# Positive-mode metabolites in CD11b-positive spleen cells from wild-type C57BL/6 mice

Spleens from wild-type female C57BL/6 mice were digested with collagenase and cleared of red cells. CD11b-positive myeloid cells, mainly macrophages and monocytes, were then isolated with magnetic beads. Metabolites were extracted in cold methanol, acetonitrile and water and measured by reversed-phase LC-MS in positive ion mode, which favours amines, amino acids and acylcarnitines.

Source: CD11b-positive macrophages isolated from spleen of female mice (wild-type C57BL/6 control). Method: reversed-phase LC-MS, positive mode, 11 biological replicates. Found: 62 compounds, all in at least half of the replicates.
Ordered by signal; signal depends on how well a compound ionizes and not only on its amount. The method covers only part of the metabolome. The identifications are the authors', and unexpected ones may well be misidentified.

1. Choline
2. Valine
3. Leucine
4. CAR 2:0
5. Carnitine
6. Proline
7. Sphingosine
8. Nicotinamide
9. Spermidine
10. Creatine
11. Alanine	found in 10 of 11
12. Phenylalanine
13. Arginine
14. CAR 16:0
15. Glutamic acid
16. Creatinine
17. Lysine
18. Histidine
19. CAR 14:0
20. Tyrosine
21. Tryptophan
22. Threonine
23. CAR 18:1
24. Acetylcholine
25. Methionine
26. Glutamine
27. Indole
28. Serine
29. CAR 6:0
30. CAR 3:0
31. Spermine
32. Pantothenic acid
33. Guanidoacetic acid
34. Pantetheine
35. Methionine sulfoxide
36. CAR 20:4
37. CAR 4:0;OH
38. CAR 16:0;OH
39. AMP
40. Asparagine
41. Glutathione
42. S1P
43. CAR 16:1
44. Dimethylnonanoyl carnitine
45. Cytidine
46. CAR 8:0;OH
47. CAR 5:0
48. CAR 4:0
49. CAR 14:1	found in 10 of 11
50. CAR 14:0;OH
51. Allantoic acid
52. CAR 15:0
53. CAR 10:0;OH
54. CAR 12:0
55. Serotonin
56. Hydroxynonanoylcarnitine	found in 10 of 11
57. CAR 6:1
58. CAR 7:0;diacid
59. CAR 12:0;OH
60. CAR 14:1;O
61. CAR 10:0
62. Sphinganine 1-phosphate	found in 10 of 11

Choline, the branched-chain amino acids valine and leucine, free carnitine and acetylcarnitine are among the strongest signals, and a wide series of short- to long-chain acylcarnitines is detected. Ionization efficiency differs between compounds, so intensities indicate detectability rather than relative amounts.